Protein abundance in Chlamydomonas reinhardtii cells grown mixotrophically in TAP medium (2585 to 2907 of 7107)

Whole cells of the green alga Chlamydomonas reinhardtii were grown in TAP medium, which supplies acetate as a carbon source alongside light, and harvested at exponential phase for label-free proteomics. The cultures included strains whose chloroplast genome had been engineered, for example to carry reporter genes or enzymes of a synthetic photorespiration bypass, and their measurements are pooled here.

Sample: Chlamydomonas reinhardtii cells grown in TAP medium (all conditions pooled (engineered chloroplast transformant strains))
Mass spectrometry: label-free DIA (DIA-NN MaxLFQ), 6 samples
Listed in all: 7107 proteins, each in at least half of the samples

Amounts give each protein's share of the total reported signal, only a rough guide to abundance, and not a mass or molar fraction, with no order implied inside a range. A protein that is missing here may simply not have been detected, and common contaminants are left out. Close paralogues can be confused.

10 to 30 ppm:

| Symbol | Protein id | Protein name |
| --- | --- | --- |
| CHLRE_01g000350v5 | A0A2K3E4N1 | FAD-binding FR-type domain-containing protein |
| CHLRE_01g001650v5 | A0A2K3E4Q6 | Uncharacterized protein |
| CHLRE_01g001800v5 | A0A2K3E4Q7 | non-specific serine/threonine protein kinase |
| CHLRE_01g007651v5 | A0A2K3E560 | TRUD domain-containing protein |
| CHLRE_01g010700v5 | A0A2K3E5E3 | t-SNARE coiled-coil homology domain-containing protein |
| CHLRE_01g013250v5 | A0A2K3E5K6 | Uncharacterized protein |
| CHLRE_01g015600v5 | A0A2K3E5R0 | TOG domain-containing protein |
| CHLRE_01g015750v5 | A0A2K3E5U6 | NIPSNAP domain-containing protein |
| CHLRE_01g016050v5 | A0A2K3E5Q8 | MPN domain-containing protein |
| CHLRE_01g017200v5 | A0A2K3E5T5 | peptidylprolyl isomerase |
| CHLRE_01g017450v5 | A0A2K3E5U8 | DNA polymerase alpha subunit B |
| CHLRE_01g019850v5 | A0A2K3E613 | AAA+ ATPase domain-containing protein |
| CHLRE_01g023300v5 | A0A2K3E697 | Gfo/Idh/MocA-like oxidoreductase N-terminal domain-containing protein |
| CHLRE_01g025500v5 | A0A2K3E6E2 | Uncharacterized protein |
| CHLRE_01g028500v5 | A0A2K3E6J9 | Coatomer subunit delta |
| CHLRE_01g028600v5 | A8HQC2 | Ketoreductase domain-containing protein |
| CHLRE_01g031300v5 | A0A2K3E6V5 | Protein kinase domain-containing protein |
| CHLRE_01g032600v5 | A0A2K3E6U0 | Apple domain-containing protein |
| CHLRE_01g034050v5 | A0A2K3E6X1 | Aminotransferase class I/classII domain-containing protein |
| CHLRE_01g034550v5 | A0A2K3E6Z0 | EF-hand domain-containing protein |
| CHLRE_01g037200v5 | A8HM88 | Uncharacterized protein |
| CHLRE_01g043700v5 | A0A2K3E7N0 | Misato Segment II tubulin-like domain-containing protein |
| CHLRE_01g048150v5 | A0A2K3E7W0 | TNase-like domain-containing protein |
| CHLRE_01g051800v5 | A8HNI5 | Aminotransferase class I/classII domain-containing protein |
| CHLRE_01g052000v5 | A0A2K3E861 | CobW C-terminal domain-containing protein |
| CHLRE_02g078507v5 | A8IAE5 | Uncharacterized protein |
| CHLRE_02g081350v5 | A0A2K3E0K5 | nicotinamidase |
| CHLRE_02g081700v5 | A0A2K3E0K4 | Pherophorin domain-containing protein |
| CHLRE_02g091450v5 | A0A2K3E198 | Uncharacterized protein |
| CHLRE_02g092250v5 | A0A2K3E1B6 | peptidylprolyl isomerase |
| CHLRE_02g095089v5 | A8JEL2 | Inosine triphosphate pyrophosphatase |
| CHLRE_02g095141v5 | A0A2K3E1U9 | FAD-binding domain-containing protein |
| CHLRE_02g097000v5 | A0A2K3E1X8 | dihydropyrimidinase |
| CHLRE_02g099350v5 | A0A2K3E279 | SRCR domain-containing protein |
| CHLRE_02g102450v5 | A0A2K3E2F3 | Uncharacterized protein |
| CHLRE_02g106550v5 | A0A2K3E2P1 | Survival of motor neuron-related-splicing factor 30 |
| CHLRE_02g114450v5 | A8I2V7 | Uncharacterized protein |
| CHLRE_02g115250v5 | A0A2K3E392 | Uncharacterized protein |
| CHLRE_02g115800v5 | A0A2K3E399 | Uncharacterized protein |
| CHLRE_02g117250v5 | A0A2K3E3E0 | Glycoside hydrolase family 42 N-terminal domain-containing protein |
| CHLRE_02g141550v5 | A0A2K3E436 | Lon N-terminal domain-containing protein |
| CHLRE_02g144000v5 | A0A2K3E3X7 | Pseudouridine-5'-phosphate glycosidase |
| CHLRE_02g144001v5 | A0A2K3E3X1 | Uncharacterized protein |
| CHLRE_02g145050v5 | A8J0V1 | GHMP kinase N-terminal domain-containing protein |
| CHLRE_02g146600v5 | A0A2K3E3P6 | MHD domain-containing protein |
| CHLRE_03g144767v5 | A8J349 | Diphthine--ammonia ligase |
| CHLRE_03g144867v5 | A0A2K3DV87 | CTLH domain-containing protein |
| CHLRE_03g145107v5 | A0A2K3DV85 | Kinesin-like protein |
| CHLRE_03g145227v5 | A0A2K3DVA8 | Vta1/callose synthase N-terminal domain-containing protein |
| CHLRE_03g149500v5 | A0A2K3DVJ9 | Programmed cell death protein 2 C-terminal domain-containing protein |
| CHLRE_03g149800v5 | A0A2K3DVM6 | TOG domain-containing protein |
| CHLRE_03g152950v5 | A0A2K3DVV0 | Pseudouridine synthase I TruA alpha/beta domain-containing protein |
| CHLRE_03g156500v5 | A0A2K3DW22 | Uncharacterized protein |
| CHLRE_03g157300v5 | A0A2K3DW42 | poly(A)-specific ribonuclease |
| CHLRE_03g158500v5 | A0A2K3DW78 | Protein kinase domain-containing protein |
| CHLRE_03g161550v5 | A8IFZ1 | Uncharacterized protein |
| CHLRE_03g164150v5 | A0A2K3DWM5 | ABC transporter domain-containing protein |
| CHLRE_03g170500v5 | A0A2K3DX12 | Uncharacterized protein |
| CHLRE_03g171461v5 | A0A2K3DX36 | Heme chaperone HemW |
| CHLRE_03g172950v5 | A0A2K3DX78 | Uncharacterized protein |
| CHLRE_03g174300v5 | A8IE74 | Uncharacterized protein |
| CHLRE_03g174500v5 | A0A2K3DXB3 | Homeobox domain-containing protein |
| CHLRE_03g176050v5 | A0A2K3DXE1 | Uncharacterized protein |
| CHLRE_03g177350v5 | A8IDT3 | Uncharacterized protein |
| CHLRE_03g179941v5 | A8IDG9 | Flagellar associated protein |
| CHLRE_03g184100v5 | A0A2K3DXX7 | HIRAN domain-containing protein |
| CHLRE_03g189850v5 | A0A2K3DYB5 | FHA domain-containing protein |
| CHLRE_03g195750v5 | A0A2K3DYL9 | Uncharacterized protein |
| CHLRE_03g204650v5 | Q6QIV9 | Mitochondrial NADH:ubiquinone oxidoreductase 13 kDa subunit |
| CHLRE_03g208050v5 | A0A2K3DYV4 | 3-hydroxyacyl-[acyl-carrier-protein] dehydratase |
| CHLRE_03g213313v5 | A8JBX4 | Uncharacterized protein |
| CHLRE_04g211850v5 | A0A2K3DTY7 | Uncharacterized protein |
| CHLRE_04g213251v5 | A0A2K3DTW6 | Uncharacterized protein |
| CHLRE_04g216600v5 | A0A2K3DTA6 | AAA+ ATPase domain-containing protein |
| CHLRE_04g217150v5 | A0A2K3DTC3 | RING-type domain-containing protein |
| CHLRE_04g217200v5 | A0A2K3DTC5 | RING-type domain-containing protein |
| CHLRE_04g217949v5 | A0A2K3DTI7 | EF-hand domain-containing protein |
| CHLRE_04g220300v5 | A0A2K3DU75 | Uncharacterized protein |
| CHLRE_04g220350v5 | A0A2K3DU84 | V-type proton ATPase subunit a |
| CHLRE_04g226450v5 | A0A2K3DUN6 | Pre-mRNA-processing factor 17 |
| CHLRE_04g230340v5 | A0A2K3DUY6 | Cilia- and flagella-associated protein 206 |
| CHLRE_04g233003v5 | A0A2K3DUZ6 | Pherophorin domain-containing protein |
| CHLRE_05g232450v5 | A0A2K3DS13 | SGNH hydrolase-type esterase domain-containing protein |
| CHLRE_05g234651v5 | A0A2K3DSM7 | Glucose-6-phosphate 1-epimerase |
| CHLRE_05g234661v5 | A0A2K3DSN9 | AAA+ ATPase domain-containing protein |
| CHLRE_05g234700v5 | A0A2K3DST4 | Pyruvate kinase |
| CHLRE_05g238900v5 | A0A2K3DT16 | RNA helicase |
| CHLRE_05g243450v5 | A0A2K3DSC2 | Galactose oxidase-like Early set domain-containing protein |
| CHLRE_05g245900v5 | A0A2K3DS60 | Branched-chain-amino-acid aminotransferase |
| CHLRE_05g247000v5 | A0A2K3DS27 | PHD-type domain-containing protein |
| CHLRE_05g247300v5 | A0A2K3DS32 | Uncharacterized protein |
| CHLRE_06g249750v5 | A0A2K3DLW7 | Uncharacterized protein |
| CHLRE_06g259600v5 | A0A2K3DMM6 | Uncharacterized protein |
| CHLRE_06g259650v5 | A0A2K3DMK1 | Calcineurin-like phosphoesterase domain-containing protein |
| CHLRE_06g261150v5 | A0A2K3DMR7 | biotin synthase |
| CHLRE_06g261400v5 | A0A2K3DMP2 | Uncharacterized protein |
| CHLRE_06g261900v5 | A8HXB8 | Uncharacterized protein |
| CHLRE_06g262100v5 | A0A2K3DMT3 | glutathione-disulfide reductase |
| CHLRE_06g267350v5 | A0A2K3DN34 | Amidinotransferase |
| CHLRE_06g267700v5 | A0A2K3DN59 | Peptidase S49 domain-containing protein |
| CHLRE_06g270100v5 | A0A2K3DNA7 | 1,4-alpha-glucan branching enzyme |
| CHLRE_06g270600v5 | A0A2K3DNA3 | Uncharacterized protein |
| CHLRE_06g272300v5 | A0A2K3DNF1 | Phosphoglycerate mutase |
| CHLRE_06g273413v5 | A0A2K3DNJ8 | SAM-dependent MTase RsmB/NOP-type domain-containing protein |
| CHLRE_06g274600v5 | A0A2K3DNK0 | Uncharacterized protein |
| CHLRE_06g278143v5 | A8J944 | NAD-dependent epimerase/dehydratase domain-containing protein |
| CHLRE_06g278249v5 | A0A2K3DP99 | Aminotransferase class I/classII domain-containing protein |
| CHLRE_06g278264v5 | A0A2K3DPD0 | Uncharacterized protein |
| CHLRE_06g278750v5 | A8J1X0 | Uncharacterized protein |
| CHLRE_06g282900v5 | A8J246 | Uncharacterized protein |
| CHLRE_06g283100v5 | A8J250 | Uncharacterized protein |
| CHLRE_06g284000v5 | A0A2K3DPU2 | BSD domain-containing protein |
| CHLRE_06g291250v5 | A0A2K3DQA4 | BSD domain-containing protein |
| CHLRE_06g291850v5 | A0A2K3DQB4 | Uncharacterized protein |
| CHLRE_06g293250v5 | A0A2K3DQJ6 | C-CAP/cofactor C-like domain-containing protein |
| CHLRE_06g294750v5 | A8JFJ1 | Uncharacterized protein |
| CHLRE_06g301150v5 | A0A2K3DR24 | Uncharacterized protein |
| CHLRE_06g301850v5 | A0A2K3DR43 | Uncharacterized protein |
| CHLRE_06g307900v5 | A0A2K3DRF8 | Flagellar associated protein |
| CHLRE_06g310350v5 | A8IM97 | Uncharacterized protein |
| CHLRE_07g313050v5 | A0A2K3DIH6 | Uncharacterized protein |
| CHLRE_07g314550v5 | A0A2K3DIL4 | tRNA (guanine-N(7)-)-methyltransferase |
| CHLRE_07g316850v5 | A0A2K3DIP5 | DNA replication licensing factor MCM4 |
| CHLRE_07g321550v5 | A0A2K3DJ34 | BZIP domain-containing protein |
| CHLRE_07g323450v5 | A0A2K3DJ67 | Uncharacterized protein |
| CHLRE_07g325713v5 | A0A2K3DJB7 | G-patch domain-containing protein |
| CHLRE_07g328400v5 | A0A2K3DJP0 | RNA binding protein |
| CHLRE_07g328850v5 | A8IHF8 | non-specific serine/threonine protein kinase |
| CHLRE_07g331250v5 | A0A2K3DJW1 | DUF255 domain-containing protein |
| CHLRE_07g334350v5 | A0A2K3DK39 | Aminoglycoside phosphotransferase domain-containing protein |
| CHLRE_07g335300v5 | A8JCK1 | 3-oxoacyl-[acyl-carrier-protein] synthase |
| CHLRE_07g336400v5 | A8JCI1 | Flagellar associated protein |
| CHLRE_07g336750v5 | A0A2K3DKA0 | Methyl-accepting transducer domain-containing protein |
| CHLRE_07g338350v5 | A0A2K3DKE5 | Iron-sulfur cluster biosynthesis family |
| CHLRE_07g339350v5 | A0A2K3DKE7 | Geranylgeranyl transferase type-2 subunit alpha |
| CHLRE_07g340650v5 | A8ITL8 | ER membrane protein complex subunit 7 beta-sandwich domain-containing protein |
| CHLRE_07g341800v5 | A0A2K3DKK9 | Transcription factor CBF/NF-Y/archaeal histone domain-containing protein |
| CHLRE_08g359700v5 | A0A2K3DGD3 | Lipoyl synthase, mitochondrial |
| CHLRE_08g361500v5 | A0A2K3DGK2 | Flagellar associated protein |
| CHLRE_08g362550v5 | A8J4D6 | Uncharacterized protein |
| CHLRE_08g362650v5 | A0A2K3DGM1 | Anaphase-promoting complex subunit 4-like WD40 domain-containing protein |
| CHLRE_08g367800v5 | A0A2K3DGZ0 | Nudix hydrolase domain-containing protein |
| CHLRE_08g368250v5 | A0A2K3DH33 | Flagellar associated protein |
| CHLRE_08g372500v5 | A0A2K3DHB5 | Elongator complex protein 1 |
| CHLRE_08g374950v5 | A0A2K3DHM3 | DUF155 domain-containing protein |
| CHLRE_08g375500v5 | A0A2K3DHP2 | glutamine--fructose-6-phosphate transaminase (isomerizing) |
| CHLRE_08g379950v5 | A0A2K3DHZ3 | Fe2OG dioxygenase domain-containing protein |
| CHLRE_08g381450v5 | A0A2K3DI25 | Uncharacterized protein |
| CHLRE_08g384200v5 | A0A2K3DIA5 | GB1/RHD3-type G domain-containing protein |
| CHLRE_09g386200v5 | A0A2K3DCD9 | Tbc2 translation factor, chloroplastic |
| CHLRE_09g386756v5 | A0A2K3DCH6 | Methyltransferase FkbM domain-containing protein |
| CHLRE_09g388245v5 | A0A2K3DDW9 | Essential protein Yae1 N-terminal domain-containing protein |
| CHLRE_09g388400v5 | A0A2K3DDN7 | Uncharacterized protein |
| CHLRE_09g388750v5 | A0A2K3DDN4 | SAC domain-containing protein |
| CHLRE_09g388986v5 | A0A2K3DE05 | G-patch domain-containing protein |
| CHLRE_09g391100v5 | A0A2K3DDH8 | Uncharacterized protein |
| CHLRE_09g391171v5 | A0A2K3DE63 | Glutamine amidotransferase type-2 domain-containing protein |
| CHLRE_09g391282v5 | A0A2K3DE62 | Uncharacterized protein |
| CHLRE_09g393800v5 | A0A2K3DDB0 | Cilia- and flagella-associated protein 206 |
| CHLRE_09g394251v5 | A0A2K3DEG1 | Sperm-associated antigen 6 |
| CHLRE_09g394473v5 | A8J0B1 | CBM20 domain-containing protein |
| CHLRE_09g394700v5 | A0A2K3DD86 | SAP domain-containing protein |
| CHLRE_09g394850v5 | A0A2K3DD95 | LrgB-like protein |
| CHLRE_09g395362v5 | A0A2K3DEJ4 | Uncharacterized protein |
| CHLRE_09g395650v5 | A8IZY2 | Rieske-like [2Fe-2S] domain-containing protein |
| CHLRE_09g398650v5 | A0A2K3DD08 | Splicing factor Cactin |
| CHLRE_09g399550v5 | A0A2K3DCY0 | U-box domain-containing protein |
| CHLRE_09g400293v5 | A0A2K3DEY0 | VOC domain-containing protein |
| CHLRE_09g400367v5 | A8J7U7 | Uncharacterized protein |
| CHLRE_09g401600v5 | A8J1I6 | DNA/RNA-binding protein Alba-like domain-containing protein |
| CHLRE_09g401738v5 | A8J7X6 | Magnesium-dependent phosphatase-1 |
| CHLRE_09g403900v5 | A8J1M7 | HNH nuclease domain-containing protein |
| CHLRE_09g404650v5 | A0A2K3DCK6 | Vacuolar protein sorting-associated protein 51 homolog |
| CHLRE_09g407801v5 | A0A2K3DFD9 | Protein kinase domain-containing protein |
| CHLRE_09g408250v5 | A0A2K3DFE5 | Tr-type G domain-containing protein |
| CHLRE_09g412150v5 | A0A2K3DFQ8 | Pentacotripeptide-repeat region of PRORP domain-containing protein |
| CHLRE_09g416000v5 | A0A2K3DFZ6 | Uncharacterized protein |
| CHLRE_09g416250v5 | A0A2K3DG07 | Myosin motor domain-containing protein |
| CHLRE_10g421700v5 | A0A2K3D977 | Glycerol-3-phosphate dehydrogenase |
| CHLRE_10g423350v5 | A8ICG2 | Uncharacterized protein |
| CHLRE_10g424850v5 | A8IC90 | Uncharacterized protein |
| CHLRE_10g425450v5 | A0A2K3D9G7 | Amine oxidase domain-containing protein |
| CHLRE_10g427650v5 | A0A2K3D9M3 | Uncharacterized protein |
| CHLRE_10g428550v5 | A0A2K3D9N6 | Pterin-binding domain-containing protein |
| CHLRE_10g428850v5 | Q2VIY5 | Dynein light chain 9 |
| CHLRE_10g439950v5 | A0A2K3DAG3 | Uncharacterized protein |
| CHLRE_10g442200v5 | A8II92 | 3-beta hydroxysteroid dehydrogenase/isomerase domain-containing protein |
| CHLRE_10g443350v5 | A0A2K3DAN2 | Uncharacterized protein |
| CHLRE_10g447300v5 | A8HZC5 | Uncharacterized protein |
| CHLRE_10g453900v5 | A0A2K3DBD8 | peptidylprolyl isomerase |
| CHLRE_10g454200v5 | A0A2K3DBD7 | Uncharacterized protein |
| CHLRE_10g454800v5 | A0A2K3DBG3 | Uncharacterized protein |
| CHLRE_10g456700v5 | A0A2K3DBK7 | Btz domain-containing protein |
| CHLRE_10g459600v5 | A0A2K3DBU2 | CCAAT-binding factor domain-containing protein |
| CHLRE_10g465850v5 | A0A2K3DC93 | Pan3 pseudokinase domain-containing protein |
| CHLRE_11g467620v5 | A0A2K3D7G4 | Uncharacterized protein |
| CHLRE_11g467633v5 | A0A2K3D7I6 | Uncharacterized protein |
| CHLRE_11g467688v5 | A0A2K3D7P2 | FAD-binding PCMH-type domain-containing protein |
| CHLRE_11g467737v5 | A0A2K3D7W8 | Uncharacterized protein |
| CHLRE_11g467900v5 | A0A2K3D833 | O-methyltransferase |
| CHLRE_11g469150v5 | A8JC54 | Uncharacterized protein |
| CHLRE_11g476150v5 | A8JFN9 | Glutamine cyclotransferase |
| CHLRE_11g478850v5 | A0A2K3D8I6 | Plastid lipid-associated protein/fibrillin conserved domain-containing protein |
| CHLRE_12g487450v5 | A0A2K3D2A8 | C2 Aida-type domain-containing protein |
| CHLRE_12g491050v5 | A8ILR9 | Uncharacterized protein |
| CHLRE_12g497650v5 | A8JGL4 | EVE domain-containing protein |
| CHLRE_12g497900v5 | A0A2K3D3G4 | Uncharacterized protein |
| CHLRE_12g500450v5 | A0A2K3D396 | Uncharacterized protein |
| CHLRE_12g504950v5 | A0A2K3D311 | Uricase |
| CHLRE_12g509850v5 | A0A2K3D2M4 | Protein kinase domain-containing protein |
| CHLRE_12g510900v5 | A0A2K3D2K1 | Uncharacterized protein |
| CHLRE_12g512250v5 | A0A2K3D2H5 | HRDC domain-containing protein |
| CHLRE_12g512400v5 | A0A2K3D2H1 | Nitrogen assimilation regulatory protein |
| CHLRE_12g514600v5 | A0A2K3D3N3 | Uncharacterized protein |
| CHLRE_12g514700v5 | A0A2K3D3Q0 | AB hydrolase-1 domain-containing protein |
| CHLRE_12g517451v5 | A0A2K3D3W9 | Peptidase C14 caspase domain-containing protein |
| CHLRE_12g518300v5 | A8J673 | Coiled-coil domain-containing protein 12 |
| CHLRE_12g518950v5 | A0A2K3D400 | Phosphoglycerate mutase-like protein |
| CHLRE_12g524950v5 | A0A2K3D4C9 | EngB-type G domain-containing protein |
| CHLRE_12g527050v5 | A0A2K3D4I8 | CRAL-TRIO domain-containing protein |
| CHLRE_12g528400v5 | A8J5A8 | Uncharacterized protein |
| CHLRE_12g529450v5 | A0A2K3D4P1 | Dynamin-type G domain-containing protein |
| CHLRE_12g531150v5 | A0A2K3D4U7 | Ribokinase |
| CHLRE_12g532700v5 | A0A2K3D4X0 | RNA polymerase II subunit B1 CTD phosphatase RPAP2 homolog |
| CHLRE_12g534350v5 | A0A2K3D509 | 3-hydroxybutyryl-CoA dehydrogenase |
| CHLRE_12g536900v5 | A0A2K3D584 | CobW C-terminal domain-containing protein |
| CHLRE_12g540550v5 | A0A2K3D6X9 | AB hydrolase-1 domain-containing protein |
| CHLRE_12g542350v5 | A8IXZ2 | UspA domain-containing protein |
| CHLRE_12g543303v5 | A0A2K3D6R3 | CCHC-type domain-containing protein |
| CHLRE_12g544752v5 | A0A2K3D721 | Uncharacterized protein |
| CHLRE_12g545550v5 | A0A2K3D6J3 | Uncharacterized protein |
| CHLRE_12g549350v5 | A0A2K3D6A0 | Uncharacterized protein |
| CHLRE_12g549700v5 | A0A2K3D694 | K Homology domain-containing protein |
| CHLRE_12g551900v5 | A8IYJ5 | Uncharacterized protein |
| CHLRE_12g554600v5 | A0A2K3D5W9 | Uncharacterized protein |
| CHLRE_12g555450v5 | A8IYR0 | Inositol polyphosphate multikinase |
| CHLRE_12g557300v5 | A0A2K3D5Q1 | BZIP domain-containing protein |
| CHLRE_12g558000v5 | A8JGX6 | Uncharacterized protein |
| CHLRE_13g562400v5 | A0A2K3CZ21 | TF-B3 domain-containing protein |
| CHLRE_13g562750v5 | A0A2K3CZ18 | Uncharacterized protein |
| CHLRE_13g564050v5 | A8HRE4 | PsbP C-terminal domain-containing protein |
| CHLRE_13g564400v5 | A8HRH3 | Uncharacterized protein |
| CHLRE_13g567363v5 | A0A2K3CZD8 | Uncharacterized protein |
| CHLRE_13g569200v5 | A8HS79 | Signal recognition particle 54 kDa protein |
| CHLRE_13g573150v5 | A0A2K3CZW1 | 5'-nucleotidase |
| CHLRE_13g573750v5 | A0A2K3CZU7 | Uncharacterized protein |
| CHLRE_13g575300v5 | A0A2K3D029 | Protein kinase domain-containing protein |
| CHLRE_13g577500v5 | A0A2K3D037 | t-SNARE coiled-coil homology domain-containing protein |
| CHLRE_13g586000v5 | A0A2K3D0R7 | AMP-dependent synthetase/ligase domain-containing protein |
| CHLRE_13g587600v5 | A0A2K3D0U6 | Carbohydrate binding module family 25 domain-containing protein |
| CHLRE_13g587750v5 | A0A2K3D0V0 | Conserved oligomeric Golgi complex subunit 6 |
| CHLRE_13g589450v5 | A0A2K3D0Z6 | VWFA domain-containing protein |
| CHLRE_13g590950v5 | A0A2K3D145 | Uncharacterized protein |
| CHLRE_13g603550v5 | A0A2K3D189 | Flagellar associated protein |
| CHLRE_13g607300v5 | A0A2K3D1L5 | Mitogen-activated protein kinase |
| CHLRE_13g607500v5 | A0A2K3D1K3 | SAP domain-containing protein |
| CHLRE_13g607550v5 | A0A2K3D1K4 | Uncharacterized protein |
| CHLRE_13g607900v5 | A0A2K3D1L6 | Uncharacterized protein |
| CHLRE_14g608700v5 | A0A2K3CX34 | Aminotransferase class I/classII domain-containing protein |
| CHLRE_14g611450v5 | A0A2K3CX90 | Plastid lipid-associated protein/fibrillin conserved domain-containing protein |
| CHLRE_14g612633v5 | A0A2K3CXE4 | Pherophorin domain-containing protein |
| CHLRE_14g615450v5 | A0A2K3CXJ4 | Uncharacterized protein |
| CHLRE_14g618150v5 | A0A2K3CXT7 | Uncharacterized protein |
| CHLRE_14g621250v5 | A0A2K3CY03 | Uncharacterized protein |
| CHLRE_14g633100v5 | A0A2K3CYX2 | Uncharacterized protein |
| CHLRE_14g633950v5 | A0A2K3CYY1 | Uncharacterized protein |
| CHLRE_15g637100v5 | A0A2K3CWJ7 | Ubiquilin |
| CHLRE_15g639600v5 | A0A2K3CWP0 | Uncharacterized protein |
| CHLRE_15g639650v5 | A0A2K3CWP7 | RAP domain-containing protein |
| CHLRE_15g640400v5 | A0A2K3CWL1 | RAP domain-containing protein |
| CHLRE_16g650550v5 | A8J9H8 | Nucleoside diphosphate kinase |
| CHLRE_16g650800v5 | A0A2K3CSU0 | Mitochondrial import inner membrane translocase subunit |
| CHLRE_16g658650v5 | A0A2K3CTD1 | Myosin heavy chain |
| CHLRE_16g659350v5 | A8J8L3 | Uncharacterized protein |
| CHLRE_16g664500v5 | A8JF99 | ADP-ribosylation factor-like protein 6 |
| CHLRE_16g665400v5 | A0A2K3CTT9 | Small nuclear ribonucleoprotein Sm D1 |
| CHLRE_16g672150v5 | A0A2K3CVN9 | RRM domain-containing protein |
| CHLRE_16g674700v5 | A0A2K3CVH3 | ADP-ribosylglycohydrolase |
| CHLRE_16g675749v5 | A8J3A7 | Small ubiquitin-related modifier |
| CHLRE_16g679781v5 | A0A2K3CVY7 | SET domain-containing protein |
| CHLRE_16g680450v5 | A0A2K3CV42 | DUF7906 domain-containing protein |
| CHLRE_16g680944v5 | A0A2K3CU15 | CP-type G domain-containing protein |
| CHLRE_16g681014v5 | A0A2K3CVZ4 | SET domain-containing protein |
| CHLRE_16g688526v5 | A0A2K3CW77 | Protein kinase domain-containing protein |
| CHLRE_16g689311v5 | A0A2K3CW85 | Uncharacterized protein |
| CHLRE_16g691888v5 | A0A2K3CWB4 | 6-phosphofructo-2-kinase domain-containing protein |
| CHLRE_16g694402v5 | A0A2K3CSD8 | WD repeat-containing protein 54 beta-propeller domain-containing protein |
| CHLRE_17g696550v5 | A0A2K3CNM3 | Uncharacterized protein |
| CHLRE_17g697334v5 | A0A2K3CNN5 | VWFA domain-containing protein |
| CHLRE_17g699150v5 | A0A2K3CNT2 | Uncharacterized protein |
| CHLRE_17g712000v5 | A8JDG6 | Uncharacterized protein |
| CHLRE_17g718200v5 | A0A2K3CQ41 | Flagellar associated protein |
| CHLRE_17g718850v5 | A0A2K3CQ68 | Replication protein A subunit |
| CHLRE_17g724600v5 | A0A2K3CQJ1 | Rieske domain-containing protein |
| CHLRE_17g726000v5 | A0A2K3CQM4 | tRNA nucleotidyltransferase/poly(A) polymerase RNA and SrmB- binding domain-containing protein |
| CHLRE_17g726150v5 | A0A2K3CQN4 | AAA+ ATPase domain-containing protein |
| CHLRE_17g727100v5 | A8J6R5 | GYF domain-containing protein |
| CHLRE_17g730650v5 | A0A2K3CQX9 | VASt domain-containing protein |
| CHLRE_17g731050v5 | A0A2K3CQY9 | ABC transporter domain-containing protein |
| CHLRE_17g734628v5 | A8IW57 | Uncharacterized protein |
| CHLRE_17g734644v5 | A0A2K3CR99 | Squalene monooxygenase |
| CHLRE_17g737200v5 | A0A2K3CRH1 | Flagellar associated protein |
| CHLRE_17g740700v5 | A8JE79 | Flagellar associated protein |
| CHLRE_17g742200v5 | A8JEA7 | Regulator of chromosome condensation |
| CHLRE_17g743947v5 | A0A2K3CRY1 | Uncharacterized protein |
| CHLRE_18g749947v5 | A0A2K3CNK8 | Flagella associated protein |
| CPC1 | Q6J4H1 | Central pair complex 1 |
| CTR1 | Q4U0V9 | Transmembrane copper transporter CTR1 |
| CTR3 | A8IAT7 | Putative copper assimilation accessory protein |
| DAB1 | F5A894 | Dynein axonemal assembly factor 3 homolog |
| FLA10 | P46869 | Kinesin-like protein FLA10 |
| HydEF | Q6PSL5 | Fe-hydrogenase assembly protein |
| IFT172 | Q5DM57 | Intraflagellar transport protein 172 |
| IFT27 | A8HN58 | Intraflagellar transport protein 27 |
| LCYB | Q4VKB6 | lycopene beta-cyclase |
| Lhcb3 | Q9ZSJ4 | Chlorophyll a-b binding protein, chloroplastic |
| LhcI-2 | Q75VY9 | Chlorophyll a-b binding protein, chloroplastic |
| LPB1 | Q4VGM5 | Low photochemical bleaching 1 protein |
| ODA4 | Q39565 | Dynein beta chain, flagellar outer arm |
| ODA6 | P27766 | Dynein, 70 kDa intermediate chain, flagellar outer arm |
| Q39586 | Q39586 | 5-methyltetrahydropteroyltriglutamate--homocysteine methyltransferase |
| rps7 | P48267 | Small ribosomal subunit protein uS7c |
| RSP9 | Q27YU5 | Radial spoke head protein 9 homolog |